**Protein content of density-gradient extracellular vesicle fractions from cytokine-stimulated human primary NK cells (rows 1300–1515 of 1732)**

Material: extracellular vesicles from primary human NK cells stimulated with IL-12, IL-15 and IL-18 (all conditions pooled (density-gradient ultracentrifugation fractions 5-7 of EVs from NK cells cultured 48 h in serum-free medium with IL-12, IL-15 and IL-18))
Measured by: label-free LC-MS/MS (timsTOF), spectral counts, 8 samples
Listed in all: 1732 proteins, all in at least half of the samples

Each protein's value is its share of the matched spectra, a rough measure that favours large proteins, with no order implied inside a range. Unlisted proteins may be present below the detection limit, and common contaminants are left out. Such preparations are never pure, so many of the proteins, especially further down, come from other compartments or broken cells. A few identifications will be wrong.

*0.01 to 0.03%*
symbol	description	known location
ACP1	Low molecular weight phosphotyrosine protein phosphatase	cytoplasm
ADK	Adenosine kinase	nucleus and cytoplasm
AFG2A	ATPase family gene 2 protein homolog A	cytoplasm and mitochondrion
AKR1A1	Aldo-keto reductase family 1 member A1	cytoplasm and cytosol
ALPL	Alkaline phosphatase, tissue-nonspecific isozyme	cell membrane and extracellular vesicle membrane
ANAPC7	Anaphase-promoting complex subunit 7	cytoplasm and cytoskeleton
AP1M1	AP-1 complex subunit mu-1	Golgi and cytoplasmic vesicle
AP2M1	AP-2 complex subunit mu	cell membrane and membrane
AP3B1	AP-3 complex subunit beta-1	cytoplasmic vesicle and clathrin-coated vesicle membrane
APOE	Apolipoprotein E	secreted and extracellular space
ARFIP1	Arfaptin-1	Golgi
ARL3	ADP-ribosylation factor-like protein 3	Golgi and cytoplasm
ARPC1A	Actin-related protein 2/3 complex subunit 1A	cytoplasm and cytoskeleton
ARPC5	Actin-related protein 2/3 complex subunit 5	cytoplasm and cytoskeleton
ATL3	Atlastin-3	endoplasmic reticulum
ATP6V1E1	V-type proton ATPase subunit E 1	apical cell membrane and cytoplasmic vesicle
ATP6V1G1	V-type proton ATPase subunit G 1	apical cell membrane
B4GAT1	Beta-1,4-glucuronyltransferase 1	Golgi
BABAM2	BRISC and BRCA1-A complex member 2	cytoplasm and nucleus
BTN3A3	Butyrophilin subfamily 3 member A3	cell membrane
CAPG	Macrophage-capping protein	nucleus and cytoplasm
CASP1	Caspase-1	cytoplasm and cell membrane
CASP3	Caspase-3	cytoplasm
CBLB	E3 ubiquitin-protein ligase CBL-B	cytoplasm
CD2	T-cell surface antigen CD2	cell membrane
CD244	Natural killer cell receptor 2B4	membrane and cell membrane
CD37	Leukocyte antigen CD37	cell membrane
CD58	Lymphocyte function-associated antigen 3	cell membrane
CD69	Early activation antigen CD69	cell membrane
CD99	CD99 antigen	membrane
CDK12	Cyclin-dependent kinase 12	nucleus
CIAO1	Probable cytosolic iron-sulfur protein assembly protein CIAO1	cytoplasm
CIP2A	Protein CIP2A	cytoplasm and chromosome
CLPTM1	Putative lipid scramblase CLPTM1	membrane
CNDP2	Cytosolic non-specific dipeptidase	cytoplasm
COG5	Conserved oligomeric Golgi complex subunit 5	cytoplasm and cytosol
COMMD3	COMM domain-containing protein 3	cytoplasm and nucleus
COPS8	COP9 signalosome complex subunit 8	cytoplasm and nucleus
CPSF2	Cleavage and polyadenylation specificity factor subunit 2	nucleus
CSNK2A1	Casein kinase II subunit alpha	nucleus
CSRP1	Cysteine and glycine-rich protein 1	nucleus
DCAF1	DDB1- and CUL4-associated factor 1	cytoplasm and nucleus
DCK	Deoxycytidine kinase	nucleus
DDT	D-dopachrome decarboxylase	cytoplasm
DECR1	2,4-dienoyl-CoA reductase [(3E)-enoyl-CoA-producing], mitochondrial	mitochondrion
DERA	Deoxyribose-phosphate aldolase	cytoplasm and cytoplasmic granule
DLD	Dihydrolipoyl dehydrogenase, mitochondrial	mitochondrion and nucleus
DNPEP	Aspartyl aminopeptidase	cytoplasm
DPM1	Dolichol-phosphate mannosyltransferase subunit 1	endoplasmic reticulum
DUT	Deoxyuridine 5'-triphosphate nucleotidohydrolase, mitochondrial	nucleus and mitochondrion
EBP	3-beta-hydroxysteroid-Delta(8),Delta(7)-isomerase	endoplasmic reticulum and nucleus
EFHD2	EF-hand domain-containing protein D2	membrane raft
EFL1	Elongation factor-like GTPase 1	
EIF1	Eukaryotic translation initiation factor 1	cytoplasm
EIF1AY	Eukaryotic translation initiation factor 1A, Y-chromosomal	cytoplasm
EIF2AK2	Interferon-induced, double-stranded RNA-activated protein kinase	cytoplasm and nucleus
EIF2B1	Translation initiation factor eIF2B subunit alpha	cytoplasm and cytosol
EIF4E	Eukaryotic translation initiation factor 4E	cytoplasm and p-body
ELOC	Elongin-C	nucleus
EMB	Embigin	cell membrane and synapse
EMC1	ER membrane protein complex subunit 1	endoplasmic reticulum
EVI2A	Protein EVI2A	membrane
EXOC2	Exocyst complex component 2	midbody and midbody ring
EXOC3	Exocyst complex component 3	cytoplasm and perinuclear region
EXOC5	Exocyst complex component 5	cytoplasm and midbody
EXOSC6	Exosome complex component MTR3	cytoplasm and nucleus
F12	Coagulation factor XII	secreted
FAM98B	Protein FAM98B	nucleus and cytoplasm
FBXO6	F-box only protein 6	cytoplasm
FCER1G	High affinity immunoglobulin epsilon receptor subunit gamma	cell membrane
FCGR3B/FCGR3A	Low affinity immunoglobulin gamma Fc region receptor III-B	cell membrane and secreted
GCLM	Glutamate--cysteine ligase regulatory subunit	
GHR	Growth hormone receptor	cell membrane and secreted
GID8	Glucose-induced degradation protein 8 homolog	cytoplasm and nucleus
GIMAP4	GTPase IMAP family member 4	cytoplasm and cytosol
GIMAP6	GTPase IMAP family member 6	cytoplasm and cytosol
GLIPR1	Glioma pathogenesis-related protein 1	membrane
GLRX	Glutaredoxin-1	cytoplasm
GMDS	GDP-mannose 4,6 dehydratase	
GNL1	Guanine nucleotide-binding protein-like 1	
GOLGA2	Golgin subfamily A member 2	Golgi and endoplasmic reticulum
GOLT1B	Vesicle transport protein GOT1B	Golgi
GPS1	COP9 signalosome complex subunit 1	cytoplasm and nucleus
GSPT1	Eukaryotic peptide chain release factor GTP-binding subunit ERF3A	
GZMH	Granzyme H	cytolytic granule
H1-4	Histone H1.4	nucleus and chromosome
HADHA	Trifunctional enzyme subunit alpha, mitochondrial	mitochondrion
HK2	Hexokinase-2	mitochondrion and cytoplasm
HMOX2	Heme oxygenase 2	microsome membrane and endoplasmic reticulum
HNRNPA0	Heterogeneous nuclear ribonucleoprotein A0	nucleus
HNRNPLL	Heterogeneous nuclear ribonucleoprotein L-like	
HTT	Huntingtin	cytoplasm and nucleus
ICOS	Inducible T-cell costimulator	cell membrane and secreted
IL6ST	Interleukin-6 receptor subunit beta	cell membrane and secreted
ILF3	Interleukin enhancer-binding factor 3	nucleus and nucleolus
ILKAP	Integrin-linked kinase-associated serine/threonine phosphatase 2C	cytoplasm
IST1	IST1 homolog	cytoplasmic vesicle and cytoplasm
ITGA6	Integrin alpha-6	cell membrane
KHSRP	Far upstream element-binding protein 2	nucleus and cytoplasm
KIF15	Kinesin-like protein KIF15	cytoplasm and cytoskeleton
KIF2A	Kinesin-like protein KIF2A	cytoplasm and cytoskeleton
KIF3A	Kinesin-like protein KIF3A	cytoplasm and cytoskeleton
LAMP2	Lysosome-associated membrane glycoprotein 2	lysosome and endosome membrane
LARP1	La-related protein 1	cytoplasm and cytoplasmic granule
LILRA3	Leukocyte immunoglobulin-like receptor subfamily A member 3	secreted
LRCH1	Leucine-rich repeat and calponin homology domain-containing protein 1	cytoplasm
MCMBP	Mini-chromosome maintenance complex-binding protein	nucleus
MECP2	Methyl-CpG-binding protein 2	nucleus
MED4	Mediator of RNA polymerase II transcription subunit 4	nucleus
MGAT2	Alpha-1,6-mannosyl-glycoprotein 2-beta-N-acetylglucosaminyltransferase	Golgi
MICAL1	[F-actin]-monooxygenase MICAL1	cytoplasm and cytoskeleton
MLEC	Malectin	endoplasmic reticulum
MSH6	DNA mismatch repair protein Msh6	nucleus and chromosome
MVB12A	Multivesicular body subunit 12A	cytoplasm and nucleus
NAA40	N-alpha-acetyltransferase 40	cytoplasm and nucleus
NAT10	RNA cytidine acetyltransferase	nucleus and nucleolus
NDRG1	Protein NDRG1	cytoplasm and cytosol
NME1	Nucleoside diphosphate kinase A	cytoplasm and nucleus
NOL6	Nucleolar protein 6	nucleus and nucleolus
NUBP2	Cytosolic Fe-S cluster assembly factor NUBP2	nucleus and cytoplasm
NUDCD1	NudC domain-containing protein 1	cytoplasm and nucleus
NUP205	Nuclear pore complex protein Nup205	nucleus and nuclear pore complex
NUP37	Nucleoporin Nup37	chromosome and centromere
NUP62	Nuclear pore glycoprotein p62	nucleus and nuclear pore complex
NUP93	Nuclear pore complex protein Nup93	nucleus and nuclear pore complex
NUTF2	Nuclear transport factor 2	cytoplasm and cytosol
OSBPL3	Oxysterol-binding protein-related protein 3	endoplasmic reticulum and cytoplasm
PARP10	Protein mono-ADP-ribosyltransferase PARP10	nucleus and nucleolus
PCYT1A	Choline-phosphate cytidylyltransferase A	cytoplasm and cytosol
PDXK	Pyridoxal kinase	cytoplasm and cytosol
PEBP1	Phosphatidylethanolamine-binding protein 1	cytoplasm
PELP1	Proline-, glutamic acid- and leucine-rich protein 1	nucleus and nucleolus
PIN1	Peptidyl-prolyl cis-trans isomerase NIMA-interacting 1	nucleus and cytoplasm
PIP4K2C	Phosphatidylinositol 5-phosphate 4-kinase type-2 gamma	endoplasmic reticulum and cytoplasm
PLCG1	1-phosphatidylinositol 4,5-bisphosphate phosphodiesterase gamma-1	cell projection and lamellipodium
PNKP	Bifunctional polynucleotide phosphatase/kinase	nucleus and chromosome
PNN	Pinin	nucleus and cell junction
PNPLA6	Patatin-like phospholipase domain-containing protein 6	endoplasmic reticulum
POLR1D	DNA-directed RNA polymerases I and III subunit RPAC2	nucleus and nucleolus
PPP1R7	Protein phosphatase 1 regulatory subunit 7	nucleus
PPP4R1	Serine/threonine-protein phosphatase 4 regulatory subunit 1	
PRIM2	DNA primase large subunit	
PRKAR2A	cAMP-dependent protein kinase type II-alpha regulatory subunit	cytoplasm and cell membrane
PRKCH	Protein kinase C eta type	cytoplasm
PRP4K	Serine/threonine-protein kinase PRP4 homolog	nucleus and chromosome
PRPF31	U4/U6 small nuclear ribonucleoprotein Prp31	nucleus and cajal body
PRPS1	Ribose-phosphate pyrophosphokinase 1	
PSMA3	Proteasome subunit alpha type-3	cytoplasm and nucleus
PSMA4	Proteasome subunit alpha type-4	cytoplasm and nucleus
PSMB1	Proteasome subunit beta type-1	cytoplasm and nucleus
PSMB8	Proteasome subunit beta type-8	cytoplasm and nucleus
PSMD4	26S proteasome non-ATPase regulatory subunit 4	
PSMD8	26S proteasome non-ATPase regulatory subunit 8	
PSMF1	Proteasome inhibitor PI31 subunit	cytoplasm and endoplasmic reticulum
RAB29	Ras-related protein Rab-7L1	cell membrane and cytoplasm
RALY	RNA-binding protein Raly	nucleus
RBM4	RNA-binding protein 4	nucleus and nucleolus
RGS14	Regulator of G-protein signaling 14	nucleus and pml body
RNPEP	Aminopeptidase B	secreted
ROBO4	Roundabout homolog 4	
RPL21	Large ribosomal subunit protein eL21	cytoplasm and cytosol
RPL27	Large ribosomal subunit protein eL27	cytoplasm and cytosol
RPL32	Large ribosomal subunit protein eL32	cytoplasm
RPL36A	Large ribosomal subunit protein eL42	cytoplasm
RPS21	Small ribosomal subunit protein eS21	cytoplasm and cytosol
RPS6KA5	Ribosomal protein S6 kinase alpha-5	nucleus and cytoplasm
RRP9	U3 small nucleolar RNA-interacting protein 2	nucleus and nucleolus
SEC22B	Vesicle-trafficking protein SEC22b	endoplasmic reticulum and Golgi
SEC24D	Protein transport protein Sec24D	cytoplasmic vesicle and copii-coated vesicle membrane
SETD3	Actin-histidine N-methyltransferase	cytoplasm and nucleus
SF3B2	Splicing factor 3B subunit 2	nucleus
SH3KBP1	SH3 domain-containing kinase-binding protein 1	cytoplasm and cytoskeleton
SLAMF6	SLAM family member 6	cell membrane
SLC39A14	Metal cation symporter ZIP14	cell membrane and apical cell membrane
SLC44A2	Choline transporter-like protein 2	cell membrane and mitochondrion
SLC7A5	Large neutral amino acids transporter small subunit 1	apical cell membrane and cell membrane
SLFN5	Schlafen family member 5	
SLK	STE20-like serine/threonine-protein kinase	cytoplasm
SMARCA2	SWI/SNF-related matrix-associated actin-dependent regulator of chromatin subfamily A member 2	nucleus
SMARCD2	SWI/SNF-related matrix-associated actin-dependent regulator of chromatin subfamily D member 2	nucleus
SNRPB	Small nuclear ribonucleoprotein-associated proteins B and B'	cytoplasm and cytosol
SNX3	Sorting nexin-3	early endosome and cytoplasmic vesicle
SPTLC1	Serine palmitoyltransferase 1	endoplasmic reticulum
SPTLC2	Serine palmitoyltransferase 2	endoplasmic reticulum
SQSTM1	Sequestosome-1	cytoplasmic vesicle and autophagosome
SRI	Sorcin	cytoplasm and sarcoplasmic reticulum membrane
SRPK1	SRSF protein kinase 1	cytoplasm and nucleus
SRSF9	Serine/arginine-rich splicing factor 9	nucleus
SSR1	Translocon-associated protein subunit alpha	endoplasmic reticulum
STAG2	Cohesin subunit SA-2	nucleus and chromosome
STX8	Syntaxin-8	membrane
SUPT5H	Transcription elongation factor SPT5	nucleus
SYNE2	Nesprin-2	nucleus and sarcoplasmic reticulum membrane
TBK1	Serine/threonine-protein kinase TBK1	cytoplasm
TCAF2	TRPM8 channel-associated factor 2	cell membrane
TECR	Very-long-chain enoyl-CoA reductase	endoplasmic reticulum
TGFBI	Transforming growth factor-beta-induced protein ig-h3	secreted and extracellular space
THUMPD3	tRNA (guanine(6)-N(2))-methyltransferase THUMP3	cytoplasm
TIGAR	Fructose-2,6-bisphosphatase TIGAR	cytoplasm and nucleus
TIMP1	Metalloproteinase inhibitor 1	secreted
TKT	Transketolase	
TMEM33	Transmembrane protein 33	endoplasmic reticulum and melanosome
TPP1	Tripeptidyl-peptidase 1	lysosome and melanosome
TRAPPC8	Trafficking protein particle complex subunit 8	Golgi
TRMT61A	tRNA (adenine(58)-N(1))-methyltransferase catalytic subunit TRMT61A	nucleus
TSPAN14	Tetraspanin-14	cell membrane
TTF2	Transcription termination factor 2	cytoplasm and nucleus
UBE2C	Ubiquitin-conjugating enzyme E2 C	
VAMP8	Vesicle-associated membrane protein 8	lysosome and early endosome membrane
VCL	Vinculin	cell membrane and cell junction
VCPIP1	Deubiquitinating protein VCPIP1	nucleus and cytoplasm
VPS4A	Vacuolar protein sorting-associated protein 4A	late endosome membrane and midbody
VPS51	Vacuolar protein sorting-associated protein 51 homolog	Golgi and recycling endosome
VTA1	Vacuolar protein sorting-associated protein VTA1 homolog	cytoplasm and endosome membrane
WDR12	Ribosome biogenesis protein WDR12	nucleus and nucleolus
WDR36	WD repeat-containing protein 36	nucleus and nucleolus